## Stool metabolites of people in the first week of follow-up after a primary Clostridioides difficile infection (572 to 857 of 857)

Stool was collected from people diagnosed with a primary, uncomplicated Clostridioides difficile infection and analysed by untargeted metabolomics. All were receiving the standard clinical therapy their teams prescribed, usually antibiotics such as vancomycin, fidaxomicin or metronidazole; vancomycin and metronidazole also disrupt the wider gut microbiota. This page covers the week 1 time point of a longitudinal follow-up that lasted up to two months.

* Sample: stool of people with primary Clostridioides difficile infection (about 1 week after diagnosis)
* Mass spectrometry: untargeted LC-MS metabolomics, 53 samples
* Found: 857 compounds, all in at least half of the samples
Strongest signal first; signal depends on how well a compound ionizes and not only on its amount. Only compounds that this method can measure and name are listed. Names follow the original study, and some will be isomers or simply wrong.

* N-Linoleoylglycine: detected in 47 of 53
* N-Oleoylglycine: detected in 39 of 53
* Taurolithocholic acid 3-sulfate: detected in 37 of 53
* 3-Methyl-2-oxobutanoic acid: detected in 41 of 53
* Glycoursodeoxycholic acid: detected in 51 of 53
* Ectoine: detected in 40 of 53
* 3-Hydroxystearic acid: detected in 34 of 53
* S-Carboxyethylcysteine: detected in 46 of 53
* MG 15:0: detected in 49 of 53
* Dimethylethanolamine: detected in 52 of 53
* Glycerol 3-phosphate
* 7-Ketocholesterol: detected in 48 of 53
* 5alpha-Pregnane-3beta,20beta-diol monosulfate: detected in 47 of 53
* Deoxyinosine
* CMPF
* Cryptochlorogenic acid: detected in 43 of 53
* N-Acetyl-3-methylhistidine (tentative): detected in 37 of 53
* Picolinic acid: detected in 43 of 53
* Isocaproic acid: detected in 39 of 53
* LPG 16:0 (tentative): detected in 51 of 53
* FA 6:0: detected in 51 of 53
* CAR 6:0;DC: detected in 43 of 53
* FA 14:2 (tentative): detected in 48 of 53
* N-Methylhydantoin: detected in 43 of 53
* 5alpha-Pregnane-3beta,20alpha-diol disulfate
* N-Acetyltyrosine: detected in 44 of 53
* 3-Hydroxysuberic acid: detected in 51 of 53
* 5alpha-Pregnane-diol disulfate: detected in 47 of 53
* Pregnenolone sulfate: detected in 46 of 53
* CAR 18:1;DC (tentative): detected in 41 of 53
* Lithocholic acid: detected in 30 of 53
* 2-Hydroxyphenylacetic acid: detected in 43 of 53
* 3-Methylxanthine: detected in 48 of 53
* gamma-Glutamylglutamic acid: detected in 30 of 53
* Cer 20:1;O2/20:0 (tentative): detected in 50 of 53
* Suberic acid
* FA 7:1;DC (tentative): detected in 38 of 53
* FA 12:1: detected in 45 of 53
* 2'-Deoxyuridine: detected in 51 of 53
* CAR 10:0;OH: detected in 40 of 53
* Thioproline
* Leucylalanine: detected in 31 of 53
* Dihydrouracil: detected in 33 of 53
* Inosine
* N-Formylphenylalanine
* DGDG 18:2/18:2 (tentative): detected in 38 of 53
* Chlorogenic acid: detected in 35 of 53
* 21-Hydroxypregnenolone disulfate: detected in 48 of 53
* Tetrahydrocortisol sulfate
* Ribulose or Xylulose: detected in 39 of 53
* Soyasaponin I: detected in 38 of 53
* Cholic acid glucuronide: detected in 33 of 53
* Alanylleucine: detected in 48 of 53
* Cer 18:1;O2/16:0;OH: detected in 46 of 53
* Eriodictyol: detected in 41 of 53
* Pantoic acid: detected in 49 of 53
* Maltol: detected in 32 of 53
* Androstenediol monosulfate: detected in 47 of 53
* Pregnenetriol sulfate (tentative): detected in 50 of 53
* p-Cresol sulfate: detected in 37 of 53
* gamma-Glutamylthreonine: detected in 43 of 53
* CAR 5:0;DC: detected in 39 of 53
* 4-Hydroxyglutamic acid: detected in 46 of 53
* 5-(Galactosylhydroxy)lysine: detected in 43 of 53
* N-Acetyl-beta-glucosaminylamine: detected in 50 of 53
* Saccharopine: detected in 44 of 53
* Leucylglutamine (tentative): detected in 50 of 53
* CAR 4:0;DC: detected in 33 of 53
* CAR 22:1 (tentative): detected in 41 of 53
* 3-Methylglutarylcarnitine: detected in 42 of 53
* Pimeloylcarnitine or 3-Methyladipoylcarnitine: detected in 44 of 53
* Palmitoleoyl ethanolamide (tentative): detected in 44 of 53
* Vanillactic acid: detected in 41 of 53
* Valerylglycine: detected in 50 of 53
* Phenylpyruvic acid: detected in 52 of 53
* N2,N5-Diacetylornithine: detected in 45 of 53
* Isovalerylglycine: detected in 51 of 53
* 2,3-Dihydroxy-5-methylthio-4-pentenoic acid (tentative): detected in 47 of 53
* 5alpha-Androstane-3alpha,17beta-diol disulfate: detected in 47 of 53
* Ribitol: detected in 37 of 53
* Kynurenine: detected in 52 of 53
* Argininosuccinic acid: detected in 37 of 53
* 1,3-Dimethyluric acid: detected in 39 of 53
* Glycyrrhetinic acid: detected in 29 of 53
* gamma-Glutamylcysteine: detected in 45 of 53
* N-Acetylcarnosine: detected in 36 of 53
* Phe-Ala: detected in 49 of 53
* Cer 40:2;O2 (tentative): detected in 29 of 53
* FAHFA 16:0/18:0;O: detected in 31 of 53
* 3-Hydroxydodecanoic acid
* Threonylphenylalanine: detected in 48 of 53
* Levulinic acid: detected in 29 of 53
* Cer 18:2;O2/22:0 (tentative): detected in 29 of 53
* Daidzein: detected in 39 of 53
* PC 18:1/18:2 (tentative): detected in 43 of 53
* Deoxyguanosine
* MG 17:0: detected in 51 of 53
* Gentisic acid: detected in 44 of 53
* 2-Aminoadipic acid: detected in 44 of 53
* Pterin: detected in 44 of 53
* gamma-Glutamylserine: detected in 49 of 53
* CAR 6:0;OH: detected in 37 of 53
* gamma-Glutamylglutamine: detected in 46 of 53
* LPS 16:0 (tentative): detected in 45 of 53
* Dihydroorotic acid: detected in 44 of 53
* Serotonin: detected in 46 of 53
* DG 34:3 (tentative): detected in 31 of 53
* Glycerophosphoinositol (tentative)
* gamma-Glutamylvaline: detected in 35 of 53
* 2-Hydroxyheptanoic acid (tentative): detected in 40 of 53
* Sebacic acid: detected in 51 of 53
* Octadecenedioic acid: detected in 48 of 53
* 3-Carboxyadipic acid: detected in 51 of 53
* DG 16:0_18:1 (tentative): detected in 27 of 53
* Cysteic acid: detected in 48 of 53
* Tetrahydrocortisone: detected in 43 of 53
* MGDG 18:3/18:3 (tentative): detected in 28 of 53
* LPC 0:0/16:0 (tentative): detected in 40 of 53
* N-Acetyltryptophan
* CAR 22:0 (tentative): detected in 43 of 53
* DGMG 16:0 (tentative): detected in 38 of 53
* Adenosine: detected in 48 of 53
* N-Propionylmethionine: detected in 39 of 53
* 2,8-Quinolinediol: detected in 32 of 53
* Glycerophosphoserine (tentative): detected in 50 of 53
* Tetrahydrocortisol disulfate: detected in 48 of 53
* N-Butyrylphenylalanine: detected in 35 of 53
* 1-Carboxyethylvaline: detected in 47 of 53
* Vanillic acid: detected in 50 of 53
* 2-Iminopiperidine: detected in 52 of 53
* Tryptophylglycine: detected in 42 of 53
* gamma-CEHC glucuronide (tentative): detected in 30 of 53
* PC 18:0/18:1: detected in 37 of 53
* Syringic acid: detected in 50 of 53
* PC 18:2/18:2: detected in 51 of 53
* Ponciretin: detected in 33 of 53
* DGMG 18:2 (tentative): detected in 39 of 53
* Tyrosol: detected in 51 of 53
* 5alpha-Androstane-3beta,17beta-diol disulfate: detected in 44 of 53
* Tauroursodeoxycholic acid: detected in 35 of 53
* 4-Hydroxybenzaldehyde: detected in 45 of 53
* alpha-CEHC sulfate: detected in 40 of 53
* Glycoursodeoxycholic acid sulfate: detected in 33 of 53
* Tartaric acid: detected in 38 of 53
* N1,N10-Dicoumaroylspermidine: detected in 33 of 53
* SM 18:1;O2/22:0 (tentative): detected in 30 of 53
* LPA 16:0: detected in 49 of 53
* Hypotaurine: detected in 40 of 53
* LPE P-18:1 (tentative): detected in 42 of 53
* N-Methylleucine: detected in 35 of 53
* LPG 18:0: detected in 51 of 53
* Maltitol or Lactitol or Cellobiitol or Palatinitol: detected in 39 of 53
* Ergosterol: detected in 37 of 53
* Catechol sulfate: detected in 47 of 53
* gamma-Glutamyltyrosine: detected in 32 of 53
* Caffeic acid sulfate: detected in 35 of 53
* Tartronic acid: detected in 38 of 53
* Arachidonoyl ethanolamide: detected in 43 of 53
* 7,12-Diketolithocholic acid: detected in 27 of 53
* Isobutyrylglycine: detected in 49 of 53
* LPA 18:0: detected in 43 of 53
* 1,1-Kestotetraose: detected in 44 of 53
* Glutamyl-meso-diaminopimelic acid: detected in 38 of 53
* Catechin: detected in 39 of 53
* N-Carbamoylaspartic acid: detected in 34 of 53
* Epiandrosterone sulfate: detected in 42 of 53
* 3beta-Hydroxy-5-cholestenoic acid: detected in 38 of 53
* 4-Hydroxyhippuric acid: detected in 35 of 53
* 4-Hydroxybenzoic acid: detected in 40 of 53
* 3-Hydroxy-2-methylpyridine: detected in 30 of 53
* 2-Hydroxydecanoic acid: detected in 52 of 53
* Hexadecanedioic acid: detected in 52 of 53
* 4-Chlorobenzoic acid: detected in 51 of 53
* 3-Indoleglyoxylic acid: detected in 51 of 53
* N-Propionylalanine: detected in 42 of 53
* Indole: detected in 38 of 53
* 5alpha-Androstane-3alpha,17alpha-diol disulfate: detected in 48 of 53
* Oxindole: detected in 36 of 53
* 5'-Methylthioadenosine: detected in 38 of 53
* N-Butyrylleucine: detected in 35 of 53
* Chrysoeriol: detected in 41 of 53
* Xanthurenic acid: detected in 50 of 53
* Ascorbic acid 3-sulfate (tentative): detected in 27 of 53
* Arachidoyl ethanolamide (tentative): detected in 42 of 53
* Dodecanedioic acid: detected in 49 of 53
* Lignoceroyl ethanolamide (tentative): detected in 37 of 53
* Cortolone glucuronide: detected in 31 of 53
* Digalacturonic acid: detected in 45 of 53
* 4-Hydroxyphenylacetic acid sulfate: detected in 40 of 53
* Glycohyocholic acid: detected in 28 of 53
* 3-Hydroxybutyrylglycine: detected in 32 of 53
* Lanosterol: detected in 30 of 53
* Tiglylcarnitine: detected in 29 of 53
* N-Formylanthranilic acid: detected in 43 of 53
* Undecanedioic acid: detected in 48 of 53
* Glycocholic acid glucuronide: detected in 31 of 53
* LPG 18:2 (tentative): detected in 39 of 53
* SM 38:1;O2 (tentative): detected in 30 of 53
* Pseudouridine: detected in 34 of 53
* Cysteinesulfinic acid
* 3-Hydroxydodecanedioic acid (tentative): detected in 50 of 53
* Heptadecanoyl ethanolamide (tentative): detected in 34 of 53
* gamma-Glutamylphenylalanine: detected in 42 of 53
* Diosmetin: detected in 36 of 53
* SM 42:3;O2 (tentative): detected in 29 of 53
* 2-Hydroxylauric acid: detected in 52 of 53
* N-Acetylcitrulline: detected in 45 of 53
* 16alpha-Hydroxy-DHEA 3-sulfate: detected in 47 of 53
* NAE 22:0 (tentative): detected in 38 of 53
* Galactosylglycerol: detected in 45 of 53
* 5,6-Dihydrouridine: detected in 27 of 53
* SM 36:0;O2 (tentative): detected in 32 of 53
* N-Linoleoyltaurine (tentative): detected in 36 of 53
* 8-Hydroxyguanine: detected in 39 of 53
* Palmitoylcholine: detected in 31 of 53
* Paraxanthine: detected in 34 of 53
* N-Succinylleucine: detected in 35 of 53
* 6-Oxopiperidine-2-carboxylic acid: detected in 49 of 53
* 3,5-Dihydroxyphenylpropionic acid: detected in 27 of 53
* 1-Carboxyethylphenylalanine: detected in 44 of 53
* Dimethyl sulfone: detected in 37 of 53
* 5alpha-Androstane-3alpha,17beta-diol monosulfate: detected in 39 of 53
* Dexpanthenol: detected in 33 of 53
* N-Palmitoyltaurine: detected in 30 of 53
* Digalactosylglycerol (tentative): detected in 32 of 53
* PC 14:0/16:0: detected in 29 of 53
* FA 11:1: detected in 41 of 53
* CAR 24:0 (tentative): detected in 30 of 53
* Stearidonic acid: detected in 27 of 53
* Butyrylglycine: detected in 32 of 53
* N-Oleoylserine: detected in 33 of 53
* Vanillin: detected in 39 of 53
* Vanilloylglycine: detected in 40 of 53
* Biopterin: detected in 45 of 53
* Methionine sulfone: detected in 32 of 53
* MG 20:3: detected in 30 of 53
* 21-Hydroxypregnanolone monosulfate: detected in 40 of 53
* CAR 24:1 (tentative): detected in 31 of 53
* Phenylacetylaspartic acid: detected in 38 of 53
* MG 16:0;O (tentative): detected in 43 of 53
* SM 18:1;O2/14:0 or SM 16:1;O2/16:0 (tentative): detected in 27 of 53
* MGMG 16:0 (tentative): detected in 34 of 53
* beta-Citrylglutamic acid: detected in 35 of 53
* Succinylglutamine: detected in 28 of 53
* C-Glycosyltryptophan: detected in 36 of 53
* 1,3-Propanediol: detected in 29 of 53
* Guanidinosuccinic acid: detected in 32 of 53
* N-Butyrylisoleucine: detected in 30 of 53
* FA 7:0: detected in 43 of 53
* 1-Ribosylimidazoleacetic acid (tentative): detected in 29 of 53
* 1-Carboxyethylleucine: detected in 38 of 53
* PC 16:0/20:4: detected in 29 of 53
* 1-Methylinosine: detected in 32 of 53
* 1,5-Anhydroglucitol: detected in 27 of 53
* Vitexin: detected in 41 of 53
* Tetradecanedioic acid: detected in 44 of 53
* Pantetheine: detected in 29 of 53
* N-Acetylpyrraline: detected in 41 of 53
* 3-Hydroxydecanoic acid: detected in 41 of 53
* Retinol: detected in 29 of 53
* Vanillylmandelic acid: detected in 27 of 53
* Saccharin: detected in 27 of 53
* Biocytin: detected in 28 of 53
* Epicatechin: detected in 32 of 53
* N-Carbamoylalanine: detected in 33 of 53
* N1-Acetylspermine: detected in 31 of 53
* gamma-CEHC: detected in 36 of 53
* gamma-CEHC sulfate: detected in 29 of 53
* Methyl indole-3-acetate: detected in 28 of 53
* Spermine: detected in 29 of 53
* FA 12:1;DC (tentative): detected in 37 of 53
* Isovitexin: detected in 33 of 53
* 1-Carboxyethylisoleucine: detected in 29 of 53
* 8-Hydroxyoctanoic acid: detected in 33 of 53
* 3-Hydroxyhexanoic acid: detected in 29 of 53
* 5alpha-Pregnane-3beta,20alpha-diol monosulfate: detected in 31 of 53
* Tyrosylglycine: detected in 33 of 53
* Octadecadienedioic acid (tentative): detected in 29 of 53
* Dihydroferulic acid sulfate: detected in 32 of 53
* 4-Acetamidobenzoic acid: detected in 29 of 53
* 3-Hydroxyoctanoic acid: detected in 33 of 53
* Taxifolin: detected in 27 of 53
* LPE 18:0 (tentative): detected in 28 of 53
* Syringaldehyde: detected in 29 of 53
* Dihydrokaempferol: detected in 29 of 53
* 5alpha-Androstane-3beta,17alpha-diol disulfate: detected in 27 of 53